**PLD2 Phospholipase D2 in Homo sapiens [O14939]**

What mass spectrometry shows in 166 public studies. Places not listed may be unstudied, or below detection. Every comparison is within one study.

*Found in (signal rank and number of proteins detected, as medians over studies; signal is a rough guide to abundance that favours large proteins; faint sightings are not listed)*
• organotypic epidermis | #1300 of 6700 (1 study)
• dental pulp stem cells | #1300 of 4400 (1 study)
• cultured breast cell line | #1800 of 6900 (1 study)
• heart left ventricle | #1600 of 5500 (1 study)
• pancreatic duct-like organoids | #1400 of 3900 (1 study)
• skin organoid epidermis | #2100 of 7100 (1 study)
• germinal vesicle oocytes | #2100 of 6000 (1 study)
• mesenchymal stem cells | #2200 of 6300 (1 study)
• HBLAK cells | #1500 of 2400 (1 study)
• KYSE-270 cells | #2900 of 8300 (1 study)
• esophagus | #2500 of 6000 (1 study)
• iPSC-derived macrophages | #3100 of 9100 (1 study)
• BT-20 cells | #3000 of 8100 (1 study)
• NCI-H2030 cells | #2700 of 6200 (1 study)
• H1299 cells | #3000 of 7500 (2 studies, 3000 to 3100)
• N/TERT-1 keratinocytes | #2900 of 6900 (1 study)
• synovial membrane | #3000 of 7000 (1 study)
• A-498 cells | #3100 of 7400 (1 study)
• skin | #2100 of 3200 (2 studies, 490 to 3600)
• A549 cells (Homo sapiens with Influenza A virus) | #3500 of 8800 (2 studies, 3200 to 3700)
• D283 Med cells | #3700 of 9600 (1 study)
• embryoid bodies | #3800 of 9500 (1 study)
• bronchial epithelial cells (Homo sapiens with Severe acute respiratory syndrome-related coronavirus) | #2900 of 5400 (1 study)
• induced hepatocytes | #3000 of 5900 (1 study)
• soleus muscle | #3000 of 5800 (1 study)
• bronchial epithelial cells | #2900 of 5500 (1 study)
• 2-cell embryo | #3100 of 6100 (1 study)
• KM12SM cells | #3200 of 6700 (1 study)
• bronchial epithelial cells (Homo sapiens with Severe acute respiratory syndrome coronavirus 2) | #3000 of 5400 (1 study)
• KM12L4a cells | #3100 of 5600 (1 study)
• head and neck squamous cell carcinoma tumor | #4000 of 9200 (1 study)
• limbal epithelial stem cells | #2700 of 4100 (1 study)
• dermal microvascular endothelial cells | #3500 of 6700 (2 studies, 3300 to 3700)
• keratinocytes | #2800 of 4300 (1 study)
• IMR-90 cells | #3800 of 7500 (1 study)
• urothelial cells (Homo sapiens with BK polyomavirus) | #3800 of 7500 (1 study)
• urothelial cells | #3800 of 7500 (1 study)
• KM12C cells | #3700 of 6800 (1 study)
• Huh7 cells | #4500 of 10000 (2 studies, 4500 to 4600)
• A549 cells | #3900 of 7400 (11 studies, middle half 3000 to 5000)
• white matter | #3800 of 6900 (1 study)
• NCI-H1568 cells | #3800 of 7200 (1 study)
• embryonic stem cells | #4100 of 7900 (2 studies, 2900 to 5200)
• iPSC-derived cardiomyocytes | #4800 of 11000 (1 study)
• hESC-derived organoids | #3900 of 7200 (1 study)
• SW480 cells | #4100 of 8000 (2 studies, 3500 to 4800)
• HCT116 cells | #4100 of 7600 (8 studies, middle half 3700 to 4600)
• MCF10A cells | #4100 of 7300 (4 studies, 3100 to 5700)
• liver sinusoidal endothelial cells | #4000 of 6800 (1 study)
• induced pluripotent stem cells | #4300 of 7900 (10 studies, middle half 3700 to 5200)
• brain | #3600 of 5500 (2 studies, 3300 to 3900)
• adrenal gland | #4000 of 6300 (1 study)
• 1321N1 cells | #5200 of 11000 (1 study)
• HT-1080 cells | #4700 of 8500 (2 studies, 4000 to 5300)
• MIA PaCa-2 cells | #4200 of 6900 (4 studies, 3600 to 5200)
• cultured adipocytes | #3900 of 6000 (1 study)
• LS174T cells | #4000 of 6000 (1 study)
• blood outgrowth endothelial cells | #4700 of 8300 (1 study)
• proximal tubular epithelial cells | #4100 of 6400 (1 study)
• HFFF-TERT fibroblasts (Homo sapiens with human cytomegalovirus) | #3900 of 5800 (1 study)
• aortic endothelial cells | #4800 of 8600 (1 study)
• lung endothelial cells | #4800 of 8500 (1 study)
• T47D cells | #4300 of 6900 (1 study)
• kidney endothelial cells | #4800 of 8500 (1 study)
• kidney tubular epithelial cells | #5000 of 9200 (1 study)
• HaCaT cells | #5000 of 9000 (2 studies, 4700 to 5200)
• kidney | #4200 of 6400 (1 study)
• HEK293 cells | #4600 of 7700 (5 studies, 3700 to 6600)
• SNU-C5 cells (Homo sapiens with Escherichia coli) | #5100 of 9100 (1 study)
• trophectoderm-like cells | #4900 of 8600 (1 study)
• foreskin fibroblasts | #5000 of 8800 (1 study)
• LS180 cells | #5500 of 11000 (1 study)
• BT-549 cells | #4600 of 7200 (2 studies, 4500 to 4600)
• NCI-H660 cells | #5300 of 9500 (1 study)
• endothelial colony forming cells | #5000 of 8300 (1 study)
• placenta barrier model | #4600 of 7000 (1 study)
• cardiac endothelial cells | #5000 of 8400 (1 study)
• prefrontal cortex | #5100 of 8500 (1 study)
• HAP1 cells | #4900 of 7800 (4 studies, 2500 to 5600)
• HUVEC | #5200 of 8900 (2 studies, 4500 to 5900)
• SNU-C5 cells | #5000 of 8000 (1 study)
• renal proximal tubular epithelial cells | #4800 of 7500 (1 study)
• HaCaT cells (Homo sapiens with Human alphaherpesvirus 1) | #4600 of 6600 (1 study)
• lentoid bodies | #5200 of 8700 (1 study)
• HMC3 cells | #5000 of 8100 (2 studies, 4500 to 5600)
• patient-derived tumoroids | #4600 of 6600 (1 study)
• PC-3 cells | #4900 of 7500 (3 studies, 4700 to 5200)
• liver endothelial cells | #5200 of 8400 (1 study)
• LNCaP cells | #5400 of 8800 (1 study)
• U2OS cells | #5300 of 8700 (3 studies, 4600 to 6600)
• cultured cancer cells | #5200 of 8300 (1 study)
• MDA-MB-468 cells | #6000 of 11000 (1 study)
• renal proximal tubular epithelial cells (Homo sapiens with BK polyomavirus) | #5000 of 7500 (1 study)
• brain endothelial cells | #5400 of 8500 (1 study)
• HT-29 cells | #5100 of 7500 (1 study)
• HepG2 cells | #5400 of 8200 (3 studies, 5300 to 6000)
• HEK293T cells | #5600 of 8900 (2 studies, 4400 to 6900)
• prostate cancer cells | #5900 of 9600 (1 study)
• fibroblasts | #5300 of 7600 (1 study)
• Merkel cell carcinoma xenograft tumor (Homo sapiens with Mus musculus) | #6400 of 11000 (1 study)
• SU.86.86 cells | #5500 of 7900 (1 study)
• MDA-MB-231 cells | #6000 of 9400 (3 studies, 4200 to 6100)
• SH-SY5Y cells | #6500 of 9400 (1 study)
• colorectal tumor | #7000 of 10000 (1 study)

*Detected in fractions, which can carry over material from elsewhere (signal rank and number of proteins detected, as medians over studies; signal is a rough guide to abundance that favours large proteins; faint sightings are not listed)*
• A549 cells, early endosomes (Homo sapiens with Influenza A virus) | #810 of 7400 (1 study)
• A549 cells, late endosomes (Homo sapiens with Influenza A virus) | #930 of 7200 (1 study)
• spinal cord, synaptoneurosomes | #1200 of 5500 (1 study)
• glioblastoma cells, mitochondria-associated membranes | #1900 of 7500 (1 study)

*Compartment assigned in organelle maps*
• plasma membrane | U2OS cells, HCC827 cells, HEK293 cells, SGBS preadipocytes

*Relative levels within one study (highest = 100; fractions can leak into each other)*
• biliary tract cancer cell lines 100, pleura cancer cell lines 66, upper aerodigestive tract cancer cell lines 61, thyroid cancer cells 59, down to autonomic ganglia cancer cell lines 6
• TALL-104 cells 100, TANOUE cells 76, COG-LL-356h cells 74, SEM cells 72, down to KARPAS-45 cells 18
• KYSE-270 cells 100, SU.86.86 cells 18, COR-L24 cells 10, TT cells 6

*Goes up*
• human acute myeloid leukaemia cells; TGS1 knockdown vs control shRNA: quantified only in TGS1 knockdown (n=3)
• synaptosomes from postmortem human frontal cortex; C9ORF72 frontotemporal dementia vs control: 1.6-fold (n=10)
• induced hepatocytes differentiated from human iPSCs in culture vs human induced pluripotent stem cells; induced hepatocytes vs iPSCs, both control: 1.5-fold (n=5)
• human induced pluripotent stem cells differentiated into keratinocytes in culture; day 17 of differentiation vs day 0: 2-fold (n=5)
• human Ff-I01 iPSCs differentiated into hepatocyte-like cells in 2D culture; day 7 of differentiation vs day 0 iPSCs: 1.6-fold (n=3)
• human Ff-I01 iPSCs differentiated into hepatocyte-like cells in 2D culture; day 9 of differentiation vs day 0 iPSCs: 1.5-fold (n=3)
• human Ff-I01 iPSCs differentiated into hepatocyte-like cells in 2D culture; day 11 of differentiation vs day 0 iPSCs: 2-fold (n=3)
• human Ff-I01 iPSCs differentiated into hepatocyte-like cells in 2D culture; day 13 of differentiation vs day 0 iPSCs: 3.4-fold (n=3); this study has 2 more such comparisons
• human MDA-MB-231 breast cancer cells; palbociclib (7 days) vs DMSO, in serum-containing medium: 1.8-fold (n=2)
• human MDA-MB-231 breast cancer cells; palbociclib (7 days) vs DMSO, serum-free medium for the last 24 h: 1.4-fold (n=3)
• human OVCAR3 ovarian cancer cells; wheldone (1 µM, 24 h) vs DMSO: 1.6-fold (n=3)
• human ReNcell neural stem cells differentiated into neurons; day 3 vs day 0 of neuronal induction, 2D culture: 2-fold (n=2)
• human ReNcell neural stem cells differentiated into neurons; day 8 vs day 0 of neuronal induction, 2D culture: 2.3-fold (n=2)
• human ReNcell neural stem cells differentiated into neurons; day 18 vs day 0 of neuronal induction, 2D culture: 1.7-fold (n=2)
• human ReNcell neural stem cells differentiated into neurons; day 3 vs day 0 of neuronal induction, 3D culture: 1.7-fold (n=2)
• human ReNcell neural stem cells differentiated into neurons; day 8 vs day 0 of neuronal induction, 3D culture: 1.5-fold (n=2)
• human SEM B-cell acute lymphoblastic leukemia cells carrying an auxin-inducible degron on CTCF; CTCF degradation by IAA (24 h) vs untreated: 1.4-fold (n=3)
• human SEM B-cell acute lymphoblastic leukemia cells carrying an auxin-inducible degron on CTCF; CTCF degradation by IAA (48 h) vs untreated: 1.6-fold (n=3)
• skin tape strips from adults with moderate-to-severe atopic dermatitis, abrocitinib arm; abrocitinib 4 weeks vs before treatment, lesional skin: 1.7-fold (n=11)
• laser-microdissected grey matter of temporal cortex from human post-mortem brain; semantic dementia vs non-demented controls: 2.1-fold (n=22)

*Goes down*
• human 22Rv1 prostate cancer cells vs human RWPE-1 benign prostate epithelial cells; 22Rv1 prostate cancer cells vs benign RWPE-1 cells, both in MEM: 3.2-fold (n=3)
• adrenal gland tissue from children; adrenocortical tumour vs normal adrenal tissue: 1.8-fold (n=32)
• 10-week cortical organoids differentiated from human induced pluripotent stem cells vs human induced pluripotent stem cells (UCLiOO017-A-1 line); cortical organoids (IDMA medium) vs undifferentiated iPSCs: quantified only in iPSC (n=3)
• cultured human cells; covalent PIN1 inhibitor CL41 vs DMSO: 1.3-fold (n=2)
• human HCT116 cells; indisulam (24 h) vs DMSO: 1.6-fold (n=6)
• human HEK293T cells; miR-34a vs negative control siRNA: 1.4-fold (n=5)
• human HEK293T cells; abasic-modified miR-34a vs negative control siRNA: 1.3-fold (n=5)
• immature hepatocytes (day 16 of differentiation) derived from human embryonic stem cells; HNF4A DNA-binding domain deletion vs wild type, at day 16: 1.7-fold (n=4)
• proliferative early-passage human IMR90 lung fibroblasts; DMAG-17 (3 days) vs untreated: 2.9-fold (n=3)
• human hiPSC-derived Ngn2-induced neurons vs human hiPSCs; Ngn2-induced neurons (18 days) vs hiPSCs: 8.1-fold (n=2)
• H9 human embryonic stem cells differentiating into induced neurons by NGN2 induction; day 4 vs day 0 of neuronal differentiation: 1.6-fold (n=2)
• H9 human embryonic stem cells differentiating into induced neurons by NGN2 induction; day 6 vs day 0 of neuronal differentiation: 2.3-fold (n=2)
• H9 human embryonic stem cells differentiating into induced neurons by NGN2 induction; day 8 vs day 0 of neuronal differentiation: 3.6-fold (n=2)
• H9 human embryonic stem cells differentiating into induced neurons by NGN2 induction; day 10 vs day 0 of neuronal differentiation: 5.5-fold (n=2)
• H9 human embryonic stem cells differentiating into induced neurons by NGN2 induction; day 12 vs day 0 of neuronal differentiation: 8-fold (n=2)
• human iPSC-derived cells carrying doxycycline-inducible NGN2, cultured feeder-free; day 7 of neuronal induction vs undifferentiated iPSCs: 2.4-fold (n=3)
• human iPSC-derived cells carrying doxycycline-inducible NGN2, cultured feeder-free; day 14 of neuronal induction vs undifferentiated iPSCs: 1.9-fold (n=3)
• human iPSC-derived cardiomyocytes; day 60 vs day 5 of maturation, wild type: quantified only in WT day 5 (n=3)
• human iPSC-derived cardiomyocytes; day 60 vs day 5 of maturation, cTnC D65A mutant: quantified only in D65A day 5 (n=3)
• human induced pluripotent stem cells differentiated into keratinocytes in culture; passage 0 vs day 17 of differentiation: 1.6-fold (n=5)
• human KOLF2.1J iPSCs differentiated into neurons in culture; day 7 of neuronal differentiation vs undifferentiated iPSCs: 2-fold (n=5)
• human KOLF2.1J iPSCs differentiated into neurons in culture; day 10 of neuronal differentiation vs undifferentiated iPSCs: 4.6-fold (n=5)
• human KOLF2.1J iPSCs differentiated into neurons in culture; day 14 of neuronal differentiation vs undifferentiated iPSCs: 5-fold (n=5)
• human KOLF2.1J iPSCs differentiated into neurons in culture; day 21 of neuronal differentiation vs undifferentiated iPSCs: 5.1-fold (n=5)
• human JMSU1 bladder cancer cells; erdafitinib-resistant vs parental: 1.8-fold (n=3)
• human LNCaP prostate cancer cells vs human RWPE-1 benign prostate epithelial cells; LNCaP prostate cancer cells vs benign RWPE-1 cells, both in MEM: 2.8-fold (n=3)
• early-stage non-small cell lung cancer tumours; large cell neuroendocrine carcinoma vs adenocarcinoma: 1.3-fold (n=10)
• human MCF7 breast cancer cells; long-term estrogen-deprived (LTED) vs parental, both serum-starved and unstimulated: 2.3-fold (n=3)
• human pancreatic ductal adenocarcinoma cells; JWJ-01-306 (5 days) vs DMSO: 1.6-fold (n=3)
• laser-microdissected cells from formalin-fixed prostate tissue of a patient with signet ring cell carcinoma; signet ring carcinoma cells vs non-cancerous epithelial cells: 2.9-fold (n=3)
• human RWPE-1 benign prostate epithelial cells; KSFM vs MEM culture medium in RWPE-1 cells: 1.9-fold (n=3)
• in vitro differentiated human SGBS adipocytes; rosiglitazone vs DMSO (4 days): 1.7-fold (n=4)
• in vitro differentiated human SGBS adipocytes; rosiglitazone vs DMSO (8 days): 1.7-fold (n=3)
• in vitro differentiated human SGBS adipocytes; 10 µM TBBPS vs DMSO (8 days): 1.7-fold (n=4)
• PMA-differentiated human THP-1 macrophages; MVA infection with cytosine arabinoside (12 h) vs mock-infected (12 h): 1.4-fold (n=2)
• human U251 glioblastoma cells under continuous temozolomide treatment; temozolomide for 6 days vs untreated: 1.6-fold (n=5)

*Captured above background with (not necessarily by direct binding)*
• anti-FLAG pull-downs from human BT-12 atypical teratoid rhabdoid tumor cells; 3xFLAG-AMBRA1 pull-down vs 3xFLAG alone: 3.2-fold (n=5)
• anti-FLAG pull-downs from human BT-12 atypical teratoid rhabdoid tumor cells; 3xFLAG-AMBRA1 pull-down vs 3xFLAG alone, both with pevonedistat: quantified only in BT12 AMBRA1 inhibitor (n=5)
• anti-GFP BiCAP pull-downs from human HEK293T cells co-expressing V1 and V2 constructs; FAM134B BiCAP pull-down vs control vector pull-down, both with Torin 1: quantified only in FAM134B Torin (n=3)
• acyl-biotin exchange pull-downs from human HEK293T cells; with hydroxylamine vs without hydroxylamine: quantified only in with hydroxylamine (n=2)
• anti-GFP pull-downs from human MDA-MB-231 breast cancer cells stably expressing GFP or GFP-PRICKLE1; GFP-PRICKLE1 pull-down vs GFP alone: quantified only in GFP-PRICKLE1 (n=2)
• anti-galectin-9 immunoprecipitates from human monocyte-derived dendritic cells vs anti-IgG isotype control immunoprecipitates from human monocyte-derived dendritic cells; galectin-9 IP vs isotype IgG IP: quantified only in Gal9 IP (n=3)
• anti-HA pull-downs from human SH-SY5Y cells stably expressing HA-FLAG-tagged proteins; HA-FLAG-CCNF pull-down vs HA-FLAG-TBC1D7 pull-down: quantified only in CCNF bait (n=3)

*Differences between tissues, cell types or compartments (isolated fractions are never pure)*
• washed milk fat globules from human breast milk; milk fat globule membrane fraction vs intact milk fat globules: 4.9-fold higher (n=12)
• Homo sapiens CD4+ T cells; membrane/organelle fraction vs cytosol, resting cells: 2.2-fold higher (n=3)

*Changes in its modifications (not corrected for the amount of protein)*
• S146 phosphorylation (O14939): human HaCaT cells; 10% serum (10 min) vs untreated: 2.2-fold lower (n=4)
• S155 phosphorylation (O14939): human RPE-1 retinal pigment epithelial cells; DYRK1A(WT)-SFB overexpression vs parental: 1.3-fold higher (n=4)
• S155 phosphorylation (O14939): human RPE-1 retinal pigment epithelial cells; kinase-dead DYRK1A(K188R)-SFB vs wild-type DYRK1A-SFB overexpression: 1.8-fold lower (n=4)
• T488 phosphorylation (O14939): human DLD-1 cells; 10% serum (10 min) vs untreated: 3.1-fold higher (n=4)